# cls-2, Protein CLASP-2 in Caenorhabditis elegans

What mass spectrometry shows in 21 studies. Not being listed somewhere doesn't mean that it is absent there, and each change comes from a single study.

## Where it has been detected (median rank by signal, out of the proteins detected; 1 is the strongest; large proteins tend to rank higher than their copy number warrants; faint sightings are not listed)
• young adult  rank 1200 of 5200 (2 studies, 810 to 1600)
• whole animal  rank 1400 of 4700 (2 studies, 1200 to 1600)
• L4 larva  rank 2100 of 6000 (1 study)
• whole organism  rank 1900 of 4100 (6 studies, 1500 to 2700)
• larva  rank 1900 of 3300 (1 study)
• dauer larva  rank 1900 of 3100 (1 study)
• whole body  rank 2700 of 5200 (6 studies, 1300 to 3300)

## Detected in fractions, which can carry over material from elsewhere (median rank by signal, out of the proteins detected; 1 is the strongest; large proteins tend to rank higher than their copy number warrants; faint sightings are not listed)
• L4 larva, mitochondria  rank 1400 of 5900 (1 study)

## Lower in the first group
• soluble fraction of lysate from non-synchronized hsp-17 deletion Caenorhabditis elegans heated at 37 °C; added Sip1 vs no added chaperone: 1.8× (n=4)
• whole adult C. elegans worms; daf-2(e1370) vs wild type, both at day 15 of adulthood: 2.1× (n=4)

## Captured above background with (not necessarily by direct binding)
• streptavidin pull-downs of biotinylated proteins from whole Caenorhabditis elegans animals; DAF-16::TurboID pull-down vs control line pull-down, wild-type background: 78× (n=3)
• streptavidin pull-downs of biotinylated proteins from whole Caenorhabditis elegans animals; DAF-16::TurboID pull-down in daf-2(e1370) vs control line pull-down: 35× (n=3)
• streptavidin pull-downs from Caenorhabditis elegans worms; UFD-3 TurboID pull-down vs no TurboID control: 5.9× (n=3)
• antiserum co-immunoprecipitations from lysate of mixed-stage Caenorhabditis elegans worms; Sip1 pull-down vs pre-immune serum control, at 20 °C: 2.7× (n=3)
• antiserum co-immunoprecipitations from lysate of mixed-stage Caenorhabditis elegans worms; Hsp16.2 pull-down vs pre-immune serum control, at 20 °C: 2.6× (n=3)
• antiserum co-immunoprecipitations from lysate of mixed-stage Caenorhabditis elegans worms; Sip1 pull-down vs pre-immune serum control, at 37 °C: quantified only in Sip1 37 °C (n=3)
• antiserum co-immunoprecipitations from lysate of mixed-stage Caenorhabditis elegans worms; Hsp16.2 pull-down vs pre-immune serum control, at 37 °C: quantified only in Hsp16.2 37 °C (n=3)

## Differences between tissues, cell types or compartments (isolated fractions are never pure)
• Caenorhabditis elegans; gonad vs intestine, tissue pooled from five worms: 8.8× higher (n=4)